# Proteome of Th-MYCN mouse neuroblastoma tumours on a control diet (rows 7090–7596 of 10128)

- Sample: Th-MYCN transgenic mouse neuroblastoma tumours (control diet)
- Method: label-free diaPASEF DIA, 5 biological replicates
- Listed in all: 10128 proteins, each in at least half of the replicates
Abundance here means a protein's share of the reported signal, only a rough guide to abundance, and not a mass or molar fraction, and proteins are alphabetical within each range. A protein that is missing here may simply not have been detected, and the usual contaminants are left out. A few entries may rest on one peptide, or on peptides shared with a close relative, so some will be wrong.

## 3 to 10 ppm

| Symbol | Protein name |
| --- | --- |
| 2310022A10Rik | Uncharacterized protein C19orf47 homolog |
| 2310061I04Rik | RIKEN cDNA 2310061I04 gene |
| Abhd15 | Protein ABHD15 |
| Abhd4 | (Lyso)-N-acylphosphatidylethanolamine lipase |
| Abhd5 | 1-acylglycerol-3-phosphate O-acyltransferase ABHD5 |
| Abitram | Protein Abitram |
| Acad11 | Acyl-CoA dehydrogenase family member 11 |
| Acox3 | Peroxisomal acyl-coenzyme A oxidase 3 |
| Actr3b | Actin-related protein 3B |
| Acvr1 | Activin receptor type-1 |
| Adap2 | Arf-GAP with dual PH domain-containing protein 2 |
| Adgrl1 | Adhesion G protein-coupled receptor L1 |
| Adhfe1 | Hydroxyacid-oxoacid transhydrogenase, mitochondrial |
| Adnp2 | Activity-dependent neuroprotector homeobox protein 2 |
| Aig1 | Androgen-induced gene 1 protein |
| Alkbh1 | Nucleic acid dioxygenase ALKBH1 |
| Anapc15 | Anaphase-promoting complex subunit 15 |
| Ankrd49 | Ankyrin repeat domain-containing protein 49 |
| Ap4b1 | AP-4 complex subunit beta-1 |
| Apba1 | Amyloid-beta A4 precursor protein-binding family A member 1 |
| Apex2 | DNA-(apurinic or apyrimidinic site) endonuclease 2 |
| Aplf | Aprataxin and PNK-like factor |
| Apol8 | Apolipoprotein L 8 |
| Arfrp1 | ADP-ribosylation factor-related protein 1 |
| Arhgef18 | Rho guanine nucleotide exchange factor 18 |
| Arhgef6 | Rho guanine nucleotide exchange factor 6 |
| Armcx4 | Armadillo repeat containing, X-linked 4 |
| Art3 | Ecto-ADP-ribosyltransferase 3 |
| Astn1 | Astrotactin-1 |
| Atg101 | Autophagy-related protein 101 |
| Atg9a | Autophagy-related protein 9A |
| Atp2c1 | Calcium-transporting ATPase type 2C member 1 |
| Atrip | ATR-interacting protein |
| Atxn3 | Ataxin-3 |
| Aup1 | Lipid droplet-regulating VLDL assembly factor AUP1 |
| Aurka | Aurora kinase A |
| B3glct | Beta-1,3-glucosyltransferase |
| Bad | Bcl2-associated agonist of cell death |
| Bahd1 | Bromo adjacent homology domain-containing 1 protein |
| Bbx | HMG box transcription factor BBX |
| Bcas3 | BCAS3 microtubule associated cell migration factor |
| Bex4 | Protein BEX4 |
| Bicd1 | Protein bicaudal D homolog 1 |
| Bicra | BRD4-interacting chromatin-remodeling complex-associated protein |
| Bloc1s5 | Biogenesis of lysosome-related organelles complex 1 subunit 5 |
| Bmpr1a | Bone morphogenetic protein receptor type-1A |
| Bnip3 | BCL2/adenovirus E1B 19 kDa protein-interacting protein 3 |
| Bod1 | Biorientation of chromosomes in cell division protein 1 |
| Bola3 | BolA-like protein 3 |
| Brca2 | Breast cancer type 2 susceptibility protein homolog |
| C1ra | Complement C1r-A subcomponent |
| C2 | Complement C2 |
| C2cd2 | C2 domain-containing protein 2 |
| C2cd2l | Phospholipid transfer protein C2CD2L |
| Cacna1c | Voltage-dependent L-type calcium channel subunit alpha |
| Camk2a | Calcium/calmodulin-dependent protein kinase type II subunit alpha |
| Carmil2 | Capping protein, Arp2/3 and myosin-I linker protein 2 |
| Castor2 | Cytosolic arginine sensor for mTORC1 subunit 2 |
| Ccdc186 | Coiled-coil domain-containing protein 186 |
| Ccnl1 | Cyclin-L1 |
| Ccp110 | Centriolar coiled-coil protein of 110 kDa |
| Cd14 | Monocyte differentiation antigen CD14 |
| Cd151 | CD151 antigen |
| Cd1d1 | Antigen-presenting glycoprotein CD1d1 |
| Cd82 | CD82 antigen |
| Cdca5 | Sororin |
| Cdk10 | Cyclin-dependent kinase 10 |
| Cebpg | CCAAT/enhancer-binding protein gamma |
| Cebpzos | Protein CEBPZOS |
| Cecr2 | Chromatin remodeling regulator CECR2 |
| Celf5 | CUGBP, Elav-like family member 5 |
| Cenpu | Centromere protein U |
| Cep41 | Centrosomal protein of 41 kDa |
| Cep57 | Centrosomal protein of 57 kDa |
| Ces1f | Carboxylesterase 1F |
| Ces2g | Carboxylic ester hydrolase |
| Chd6 | Chromodomain-helicase-DNA-binding protein 6 |
| Cibar1 | CBY1-interacting BAR domain-containing protein 1 |
| Clasrp | CLK4-associating serine/arginine rich protein |
| Clec10a | C-type lectin domain family 10 member A |
| Clec16a | Protein CLEC16A |
| Clic5 | Chloride intracellular channel protein 5 |
| Clk2 | Dual specificity protein kinase CLK2 |
| Clmn | Calmin |
| Cluap1 | Clusterin-associated protein 1 |
| Cmtm4 | CKLF-like MARVEL transmembrane domain-containing protein 4 |
| Cmtr2 | Cap-specific mRNA (nucleoside-2'-O-)-methyltransferase 2 |
| Cmya5 | Cardiomyopathy-associated protein 5 |
| Cnep1r1 | Nuclear envelope phosphatase-regulatory subunit 1 |
| Cnksr2 | Connector enhancer of kinase suppressor of ras 2 |
| Cnnm4 | Metal transporter CNNM4 |
| Cntnap1 | Contactin-associated protein 1 |
| Comp | Cartilage oligomeric matrix protein |
| Cox10 | Protoheme IX farnesyltransferase, mitochondrial |
| Crabp1 | Cellular retinoic acid-binding protein 1 |
| Cry1 | Cryptochrome-1 |
| Cybb | NADPH oxidase 2 |
| D8Ertd738e | Leydig cell tumor 10 kDa protein homolog |
| Daglb | Diacylglycerol lipase-beta |
| Dap | Death-associated protein 1 |
| Dapk1 | Death-associated protein kinase 1 |
| Dcaf11 | DDB1- and CUL4-associated factor 11 |
| Dcaf15 | DDB1- and CUL4-associated factor 15 |
| Dcun1d2 | DCN1-like protein 2 |
| Def8 | Differentially expressed in FDCP 8 |
| Dennd1a | DENN domain-containing protein 1A |
| Dennd2a | DENN domain-containing protein 2A |
| Dgcr2 | Integral membrane protein DGCR2/IDD |
| Dgkg | Diacylglycerol kinase gamma |
| Dgki | Diacylglycerol kinase iota |
| Dgkq | Diacylglycerol kinase theta |
| Dipk1a | Divergent protein kinase domain 1A |
| Disp2 | Protein dispatched homolog 2 |
| Dnaaf2 | Protein kintoun |
| Dnajc25 | DnaJ homolog subfamily C member 25 |
| Dnajc27 | DnaJ homolog subfamily C member 27 |
| Dnmt3c | DNA (cytosine-5)-methyltransferase 3C |
| Dnph1 | 5-hydroxymethyl-dUMP N-hydrolase |
| Dpep1 | Dipeptidase 1 |
| Dstyk | Dual serine/threonine and tyrosine protein kinase |
| Dtnbp1 | Dysbindin |
| Dtx1 | E3 ubiquitin-protein ligase DTX1 |
| Dtx3l | E3 ubiquitin-protein ligase DTX3L |
| Dusp11 | RNA/RNP complex-1-interacting phosphatase |
| Dvl3 | Segment polarity protein dishevelled homolog DVL-3 |
| Echdc3 | Enoyl-CoA hydratase domain-containing protein 3, mitochondrial |
| Efcab7 | EF-hand calcium-binding domain-containing protein 7 |
| Elovl1 | Very long chain fatty acid elongase 1 |
| Engase | Cytosolic endo-beta-N-acetylglucosaminidase |
| Eogt | EGF domain-specific O-linked N-acetylglucosamine transferase |
| Epb41l5 | Band 4.1-like protein 5 |
| Epg5 | Ectopic P granules protein 5 homolog |
| Epx | Eosinophil peroxidase |
| Ercc6 | DNA excision repair protein ERCC-6 |
| Ero1b | ERO1-like protein beta |
| Esco2 | N-acetyltransferase ESCO2 |
| Extl3 | Exostosin-like 3 |
| Fam118b | Protein FAM118B |
| Fam168a | Protein FAM168A |
| Fam219a | 2310028H24Rik protein |
| Fancd2 | Fanconi anemia group D2 protein homolog |
| Fbn2 | Fibrillin-2 |
| Fbrsl1 | Fibrosin-like 1 |
| Fbxl20 | F-box/LRR-repeat protein 20 |
| Fchsd2 | F-BAR and double SH3 domains protein 2 |
| Fcrl5 | Fc receptor-like protein 5 |
| Fdx1 | Adrenodoxin, mitochondrial |
| Fer | Tyrosine-protein kinase Fer |
| Fes | Tyrosine-protein kinase Fes/Fps |
| Fgd4 | FYVE, RhoGEF and PH domain-containing protein 4 |
| Fhit | Bis(5'-adenosyl)-triphosphatase |
| Fkrp | Ribitol 5-phosphate transferase FKRP |
| Flcn | Folliculin |
| Foxp4 | Forkhead box protein P4 |
| Fra10ac1 | Protein FRA10AC1 homolog |
| Fut8 | Alpha-(1,6)-fucosyltransferase |
| Fv1 | Friend virus susceptibility protein 1 |
| Ganc | Glucosidase, alpha; neutral C |
| Gata2 | Endothelial transcription factor GATA-2 |
| Gatc | Glutamyl-tRNA(Gln) amidotransferase subunit C, mitochondrial |
| Gbp5 | Guanylate-binding protein 5 |
| Gcfc2 | Intron Large complex component GCFC2 |
| Gcsh | Glycine cleavage system H protein, mitochondrial |
| Gemin7 | Gem-associated protein 7 |
| Gen1 | Flap endonuclease GEN homolog 1 |
| Gfpt2 | Glutamine--fructose-6-phosphate aminotransferase [isomerizing] 2 |
| Ggact | Gamma-glutamylaminecyclotransferase |
| Gid4 | Glucose-induced degradation protein 4 homolog |
| Glce | D-glucuronyl C5-epimerase |
| Glt1d1 | Glycosyltransferase 1 domain-containing protein 1 |
| Gnptab | N-acetylglucosamine-1-phosphotransferase subunits alpha/beta |
| Golt1b | Vesicle transport protein GOT1B |
| Gorasp1 | Golgi reassembly-stacking protein 1 |
| Gosr1 | Golgi SNAP receptor complex member 1 |
| Gpam | Glycerol-3-phosphate acyltransferase 1, mitochondrial |
| Gpc2 | Glypican-2 |
| Gpr137b | Integral membrane protein GPR137B |
| Gpx8 | Probable glutathione peroxidase 8 |
| Gria4 | Glutamate receptor 4 |
| Grin1 | Glutamate receptor |
| Gstm3 | Glutathione S-transferase Mu 3 |
| Gtf2ird1 | General transcription factor II-I repeat domain-containing protein 1 |
| Gtf3a | Transcription factor IIIA |
| Gtpbp2 | GTP-binding protein 2 |
| Gtse1 | G2 and S phase-expressed protein 1 |
| Guf1 | Translation factor Guf1, mitochondrial |
| Gzf1 | GDNF-inducible zinc finger protein 1 |
| H2-DMa | H2-M alpha |
| H2-Eb1 | Histocompatibility 2, class II antigen E beta |
| Hal | Histidine ammonia-lyase |
| Hbq1a | Globin d2 |
| Hdac3 | Histone deacetylase 3 |
| Hjurp | Holliday junction recognition protein |
| Hltf | Helicase-like transcription factor |
| Hmces | Abasic site processing protein HMCES |
| Hpcal4 | Hippocalcin-like protein 4 |
| Hpd | 4-hydroxyphenylpyruvate dioxygenase |
| Hspb8 | Heat shock protein beta-8 |
| Ice1 | Little elongation complex subunit 1 |
| Ifi35 | Interferon-induced 35 kDa protein homolog |
| Ifi44l | Interferon-induced protein 44-like |
| Ifitm3 | Interferon-induced transmembrane protein 3 |
| Ift57 | Intraflagellar transport protein 57 homolog |
| Igf2bp2 | Insulin-like growth factor 2 mRNA-binding protein 2 |
| Igkv4-55 | Immunoglobulin kappa variable 4-55 |
| Igkv4-91 | Ig kappa chain V-IV region S107B |
| Igkv8-27 | Immunoglobulin kappa chain variable 8-27 |
| Iglv2 | Immunoglobulin lambda variable 2 |
| Igtp | Immunity-related GTPase family M protein 3 |
| Inf2 | Inverted formin-2 |
| Ing5 | Inhibitor of growth protein 5 |
| Inmt | Indolethylamine N-methyltransferase |
| Irf3 | Interferon regulatory factor 3 |
| Itih5 | Inter-alpha-trypsin inhibitor heavy chain H5 |
| Itm2c | Integral membrane protein 2C |
| Jade1 | Protein Jade-1 |
| Josd1 | Josephin-1 |
| Jph1 | Junctophilin-1 |
| Jph2 | Junctophilin-2 |
| Junb | Transcription factor JunB |
| Kansl3 | KAT8 regulatory NSL complex subunit 3 |
| Kat14 | Cysteine-rich protein 2-binding protein |
| Kbtbd8 | Kelch repeat and BTB domain-containing protein 8 |
| Kdm1b | Lysine-specific histone demethylase 1B |
| Kdm5b | Lysine-specific demethylase 5B |
| Kdm6a | Lysine-specific demethylase 6A |
| Kif18a | Kinesin-like protein KIF18A |
| Kif18b | Kinesin-like protein KIF18B |
| Laptm4a | Lysosomal-associated transmembrane protein 4A |
| Lhpp | Phospholysine phosphohistidine inorganic pyrophosphate phosphatase |
| Limk1 | LIM domain kinase 1 |
| Limk2 | LIM domain kinase 2 |
| Lingo1 | Leucine-rich repeat and immunoglobulin-like domain-containing nogo receptor-interacting protein 1 |
| Lrrc14 | Leucine-rich repeat-containing protein 14 |
| Lrrc49 | Leucine-rich repeat-containing protein 49 |
| Lyrm9 | LYR motif-containing protein 9 |
| Mageh1 | Melanoma-associated antigen H1 |
| Magi1 | Membrane-associated guanylate kinase, WW and PDZ domain-containing protein 1 |
| Magi2 | Membrane-associated guanylate kinase, WW and PDZ domain-containing protein 2 |
| Man1a1 | Mannosyl-oligosaccharide 1,2-alpha-mannosidase IA |
| Map3k11 | Mitogen-activated protein kinase kinase kinase 11 |
| Map3k2 | mitogen-activated protein kinase kinase kinase |
| Mboat2 | Membrane-bound glycerophospholipid O-acyltransferase 2 |
| Mbtd1 | MBT domain-containing protein 1 |
| Mcl1 | Induced myeloid leukemia cell differentiation protein Mcl-1 homolog |
| Med13 | Mediator of RNA polymerase II transcription subunit 13 |
| Med18 | Mediator of RNA polymerase II transcription subunit 18 |
| Mef2a | Myocyte-specific enhancer factor 2A |
| Mfsd1 | Lysosomal dipeptide transporter MFSD1 |
| Mgat5 | Alpha-1,6-mannosylglycoprotein 6-beta-N-acetylglucosaminyltransferase A |
| Mgrn1 | E3 ubiquitin-protein ligase MGRN1 |
| Mical2 | [F-actin]-monooxygenase MICAL2 |
| Mid1ip1 | Mid1-interacting protein 1 |
| Mief1 | Mitochondrial dynamics protein MID51 |
| Mier1 | Mesoderm induction early response protein 1 |
| Mier2 | Mesoderm induction early response protein 2 |
| Mkrn3 | E3 ubiquitin-protein ligase makorin-3 |
| Mmp12 | Macrophage metalloelastase |
| Mob2 | MOB kinase activator 2 |
| Mon1b | Vacuolar fusion protein MON1 homolog B |
| Mpv17 | Mitochondrial inner membrane protein Mpv17 |
| Mrgbp | MRG/MORF4L-binding protein |
| Mrps36 | Mitochondrial ribosomal protein S36 |
| Mrtfa | Myocardin-related transcription factor A |
| Ms4a4a | Membrane-spanning 4-domains, subfamily A, member 4A |
| Mst1 | Hepatocyte growth factor-like protein |
| Mvk | Mevalonate kinase |
| Myh13 | Myosin, heavy polypeptide 13, skeletal muscle |
| Myh6 | Myosin-6 |
| Myl6b | Myosin light chain 6B |
| Myoz2 | Myozenin-2 |
| Natd1 | Protein NATD1 |
| Nbr1 | Next to BRCA1 gene 1 protein |
| Ncf1 | Neutrophil cytosol factor 1 |
| Ndfip1 | NEDD4 family-interacting protein 1 |
| Ndor1 | NADPH-dependent diflavin oxidoreductase 1 |
| Ndrg4 | Protein NDRG4 |
| Ndst1 | Bifunctional heparan sulfate N-deacetylase/N-sulfotransferase 1 |
| Ndufaf5 | Arginine-hydroxylase NDUFAF5, mitochondrial |
| Nek3 | Serine/threonine-protein kinase Nek3 |
| Nemp1 | Nuclear envelope integral membrane protein 1 |
| Neo1 | Neogenin |
| Nfkb2 | Nuclear factor NF-kappa-B p100 subunit |
| Nfkbia | NF-kappa-B inhibitor alpha |
| Nherf2 | Na(+)/H(+) exchange regulatory cofactor NHE-RF2 |
| Nipa1 | Magnesium transporter NIPA1 |
| Nkiras1 | NF-kappa-B inhibitor-interacting Ras-like protein 1 |
| Nlgn1 | Neuroligin-1 |
| Nlgn3 | Neuroligin-3 |
| Nlrx1 | NLR family member X1 |
| Nmi | N-myc-interactor |
| Nos3 | Nitric oxide synthase 3 |
| Npcd | Neuronal pentraxin chromo domain |
| Nptx1 | Neuronal pentraxin-1 |
| Nr2c2ap | Nuclear receptor 2C2-associated protein |
| Nr3c1 | Glucocorticoid receptor |
| Nrxn2 | Neurexin-2 |
| Nsd3 | Histone-lysine N-methyltransferase NSD3 |
| Nsun4 | 5-cytosine rRNA methyltransferase NSUN4 |
| Olfm1 | Noelin |
| Osbpl11 | Oxysterol-binding protein-related protein 11 |
| Otud7b | OTU domain-containing protein 7B |
| Otulinl | Inactive ubiquitin thioesterase OTULINL |
| P01654 | Ig kappa chain V-III region PC 2880/PC 1229 |
| P18524 | Ig heavy chain V region RF |
| P18527 | Ig heavy chain V region 914 |
| P33monox | Putative monooxygenase p33MONOX |
| Pabir1 | P2R1A-PPP2R2A-interacting phosphatase regulator 1 |
| Padi2 | Protein-arginine deiminase type-2 |
| Pan2 | PAN2-PAN3 deadenylation complex catalytic subunit Pan2 |
| Pank3 | Pantothenate kinase 3 |
| Papss2 | Bifunctional 3'-phosphoadenosine 5'-phosphosulfate synthase 2 |
| Paqr3 | Progestin and adipoQ receptor family member 3 |
| Pard6g | Partitioning defective 6 homolog gamma |
| Parp12 | Protein mono-ADP-ribosyltransferase PARP12 |
| Parp3 | Protein mono-ADP-ribosyltransferase PARP3 |
| Patl1 | Protein PAT1 homolog 1 |
| Pbld1 | Phenazine biosynthesis-like domain-containing protein 1 |
| Pcgf2 | Polycomb group RING finger protein 2 |
| Pde4b | Phosphodiesterase |
| Pdss2 | All trans-polyprenyl-diphosphate synthase PDSS2 |
| Pfkfb4 | 6-phosphofructo-2-kinase/fructose-2,6-bisphosphatase 4 |
| Phactr3 | Phosphatase and actin regulator 3 |
| Phaf1 | Phagosome assembly factor 1 |
| Pi16 | Peptidase inhibitor 16 |
| Pi4k2b | Phosphatidylinositol 4-kinase type 2-beta |
| Pigo | GPI ethanolamine phosphate transferase 3, catalytic subunit |
| Pik3ap1 | Phosphoinositide 3-kinase adapter protein 1 |
| Pinx1 | PIN2/TERF1-interacting telomerase inhibitor 1 |
| Pip5k1a | Phosphatidylinositol 4-phosphate 5-kinase type-1 alpha |
| Piwil4 | Piwi-like protein 4 |
| Pja2 | E3 ubiquitin-protein ligase Praja-2 |
| Pkig | cAMP-dependent protein kinase inhibitor gamma |
| Plaat3 | Phospholipase A and acyltransferase 3 |
| Plcd1 | 1-phosphatidylinositol 4,5-bisphosphate phosphodiesterase delta-1 |
| Plekhf2 | Pleckstrin homology domain-containing family F member 2 |
| Plekhg5 | Pleckstrin homology domain-containing family G member 5 |
| Plxna3 | Plexin-A3 |
| Polr1g | DNA-directed RNA polymerase I subunit RPA34 |
| Polr2m | DNA-directed RNA polymerase II subunit GRINL1A |
| Pomt1 | Protein O-mannosyl-transferase 1 |
| Pou3f2 | POU domain, class 3, transcription factor 2 |
| Ppcdc | Phosphopantothenoylcysteine decarboxylase |
| Ppm1d | Protein phosphatase 1D |
| Ppp1r35 | Protein phosphatase 1 regulatory subunit 35 |
| Ppp1r3d | Protein phosphatase 1 regulatory subunit |
| Ppp2r2b | Serine/threonine-protein phosphatase 2A 55 kDa regulatory subunit B beta isoform |
| Prdm2 | PR domain zinc finger protein 2 |
| Prkar1b | cAMP-dependent protein kinase type I-beta regulatory subunit |
| Prph | Peripherin |
| Prrt4 | Proline-rich transmembrane protein 4 |
| Ptpmt1 | Phosphatidylglycerophosphatase and protein-tyrosine phosphatase 1 |
| Ptpre | Receptor-type tyrosine-protein phosphatase epsilon |
| Pwwp2a | PWWP domain-containing protein 2A |
| Pxn | Paxillin |
| Q9CRW3 | UPF0538 protein C2orf76 homolog |
| Q9D9H8 | Mitochondrial protein C2orf69 homolog |
| Qpctl | Glutaminyl-peptide cyclotransferase-like protein |
| Rab30 | RAB30, member RAS oncogene family |
| Rab33b | Ras-related protein Rab-33B |
| Rabepk | Rab9 effector protein with kelch motifs |
| Rabgap1l | Rab GTPase-activating protein 1-like |
| Rabl2 | Rab-like protein 2A |
| Rad54b | DNA repair and recombination protein RAD54B |
| Rap1gap | Rap1 GTPase-activating protein 1 |
| Rbfox1 | RNA binding protein fox-1 homolog 1 |
| Rbl2 | Retinoblastoma-like protein 2 |
| Rbm12b2 | RNA-binding protein 12B-B |
| Rbms2 | RNA-binding motif, single-stranded-interacting protein 2 |
| Rc3h2 | Roquin-2 |
| Rdh13 | Retinol dehydrogenase 13 |
| Rhbdd2 | Rhomboid domain-containing protein 2 |
| Rin3 | Ras and Rab interactor 3 |
| Riok3 | Serine/threonine-protein kinase RIO3 |
| Ripk2 | Receptor-interacting serine/threonine-protein kinase 2 |
| Rnf138 | E3 ubiquitin-protein ligase RNF138 |
| Rnf141 | RING finger protein 141 |
| Rnf145 | RING finger protein 145 |
| rp9 | Retinitis pigmentosa 9 protein homolog |
| Rpl3l | Large ribosomal subunit protein uL3-like |
| Rps6ka4 | Ribosomal protein S6 kinase alpha-4 |
| Rps6ka6 | Ribosomal protein S6 kinase |
| Rsad2 | S-adenosylmethionine-dependent nucleotide dehydratase RSAD2 |
| Ryr1 | Ryanodine receptor 1 |
| S100a1 | Protein S100 |
| S100a8 | Protein S100-A8 |
| Sat2 | Thialysine N-epsilon-acetyltransferase |
| Scoc | Short coiled-coil protein |
| Sds | L-serine dehydratase/L-threonine deaminase |
| Selenoo | Protein adenylyltransferase SelO, mitochondrial |
| Selenow | Selenoprotein W |
| Serinc1 | Serine incorporator 1 |
| Serpinb10 | Serpin B10 |
| Sharpin | Sharpin |
| Sike1 | Suppressor of IKBKE 1 |
| Sipa1l1 | Signal-induced proliferation-associated 1-like protein 1 |
| Skp2 | S-phase kinase-associated protein 2 |
| Slain1 | SLAIN motif-containing protein 1 |
| Slc10a4 | Sodium/bile acid cotransporter 4 |
| Slc20a2 | Sodium-dependent phosphate transporter 2 |
| Slc25a14 | Brain mitochondrial carrier protein 1 |
| Slc25a16 | Solute carrier family 25 member 16 |
| Slc25a44 | Solute carrier family 25 member 44 |
| Slc30a5 | Proton-coupled zinc antiporter SLC30A5 |
| Slc31a1 | High affinity copper uptake protein 1 |
| Slc36a4 | Neutral amino acid uniporter 4 |
| Slc40a1 | Ferroportin |
| Slc4a10 | Sodium-driven chloride bicarbonate exchanger |
| Slc66a3 | Solute carrier family 66 member 3 |
| Slc7a2 | Cationic amino acid transporter 2 |
| Slco3a1 | Solute carrier organic anion transporter family member 3A1 |
| Smpd1 | Sphingomyelin phosphodiesterase |
| Smtnl2 | Smoothelin-like protein 2 |
| Smurf2 | E3 ubiquitin-protein ligase SMURF2 |
| Smyd1 | Histone-lysine N-methyltransferase Smyd1 |
| Snip1 | Smad nuclear-interacting protein 1 |
| Snx19 | Sorting nexin-19 |
| Sp140l2 | Sp140 nuclear body protein like 2 |
| Spats2l | SPATS2-like protein |
| Spi1 | Transcription factor PU.1 |
| Spock3 | Testican-3 |
| Spp1 | Osteopontin |
| Srf | Serum response factor |
| Srxn1 | Sulfiredoxin-1 |
| Stard13 | StAR-related lipid transfer protein 13 |
| Stat5b | Signal transducer and activator of transcription 5B |
| Stk17b | Serine/threonine-protein kinase 17B |
| Sts | Steryl-sulfatase |
| Stx2 | Syntaxin-2 |
| Stxbp5l | Syntaxin-binding protein 5-like |
| Sufu | Suppressor of fused homolog |
| Supt3 | SPT3, SAGA and STAGA complex component |
| Svop | Synaptic vesicle 2-related protein |
| Syn2 | Synapsin-2 |
| Syt7 | Synaptotagmin-7 |
| Tada2b | Transcriptional adapter |
| Taf3 | Transcription initiation factor TFIID subunit 3 |
| Tapbp | Tapasin |
| Tatdn2 | TatD DNase domain containing 2 |
| Tbc1d2b | TBC1 domain family member 2B |
| Tbxas1 | Thromboxane-A synthase |
| Tcf20 | Transcription factor 20 |
| Tecpr2 | Tectonin beta-propeller repeat containing 2 |
| Tfb2m | Dimethyladenosine transferase 2, mitochondrial |
| Tfeb | Transcription factor EB |
| Tgtp2/Tgtp1 | T-cell-specific guanine nucleotide triphosphate-binding protein 2 |
| Thap4 | Peroxynitrite isomerase THAP4 |
| Them4 | Acyl-coenzyme A thioesterase THEM4 |
| Thrsp | Thyroid hormone-inducible hepatic protein |
| Tlr9 | Toll-like receptor 9 |
| Tm2d1 | TM2 domain-containing protein 1 |
| Tmem119 | Transmembrane protein 119 |
| Tmem131 | Transmembrane protein 131 |
| Tmem131l | Transmembrane protein 131-like |
| Tmem177 | Transmembrane protein 177 |
| Tmem19 | Transmembrane protein 19 |
| Tmem231 | Transmembrane protein 231 |
| Tmem242 | Transmembrane protein 242 |
| Tmem9b | Transmembrane protein 9B |
| Tnip2 | TNFAIP3-interacting protein 2 |
| Tnnc1 | Troponin C, slow skeletal and cardiac muscles |
| Tnni1 | Troponin I, slow skeletal muscle |
| Tomm6 | Mitochondrial import receptor subunit TOM6 homolog |
| Tor1aip2 | Torsin-1A-interacting protein 2 |
| Tox | Thymocyte selection-associated high mobility group box protein TOX |
| Tp53 | Cellular tumor antigen p53 |
| Tpbg | Trophoblast glycoprotein |
| Trim44 | Tripartite motif-containing 44 |
| Trim65 | E3 ubiquitin-protein ligase TRIM65 |
| Trmt44 | Probable tRNA (uracil-O(2)-)-methyltransferase |
| Tspan4 | Tetraspanin-4 |
| Ttc38 | Tetratricopeptide repeat protein 38 |
| Tulp4 | Tubby-related protein 4 |
| Txndc16 | Thioredoxin domain-containing protein 16 |
| Tysnd1 | Peroxisomal leader peptide-processing protease |
| Tyw3 | tRNA wybutosine-synthesizing protein 3 homolog |
| Ube2e3 | Ubiquitin-conjugating enzyme E2 E3 |
| Ugt1a6 | UDP-glucuronosyltransferase 1A6 |
| Usp45 | Ubiquitin carboxyl-terminal hydrolase 45 |
| Vash1 | Tubulinyl-Tyr carboxypeptidase 1 |
| Vcpkmt | Protein N-lysine methyltransferase METTL21D |
| Vegfa | Vascular endothelial growth factor A, long form |
| Wdcp | WD repeat and coiled-coil-containing protein |
| Wdr62 | WD repeat-containing protein 62 |
| Wdsub1 | WD repeat, SAM and U-box domain-containing protein 1 |
| Wipf2 | WAS/WASL-interacting protein family member 2 |
| Wls | Protein wntless homolog |
| Xylb | Xylulose kinase |
| Yae1d1 | Yae1 domain containing 1 |
| Ydjc | Carbohydrate deacetylase |
| Zc3h10 | Zinc finger CCCH domain-containing protein 10 |
| Zcchc14 | Zinc finger CCHC domain-containing protein 14 |
| Zdhhc20 | Palmitoyltransferase ZDHHC20 |
| Zdhhc3 | Palmitoyltransferase ZDHHC3 |
| Zfp358 | Zinc finger protein 358 |
| Zfyve1 | Zinc finger FYVE domain-containing protein 1 |
| Zhx2 | Zinc fingers and homeoboxes protein 2 |
| Zkscan3 | Zinc finger protein with KRAB and SCAN domains 3 |
| Zmat3 | Zinc finger matrin-type protein 3 |
| Znf316 | Zinc finger protein 316 |
| Znf318 | Zinc finger protein 318 |
| Znf319 | Zinc finger protein 319 |
| Znf511 | Zinc finger protein 511 |
| Znf580 | Zinc finger protein 580 |
| Znf740 | Zinc finger protein 740 |
| Zscan26 | Zinc finger and SCAN domain-containing protein 26 |
| Zzz3 | ZZ-type zinc finger-containing protein 3 |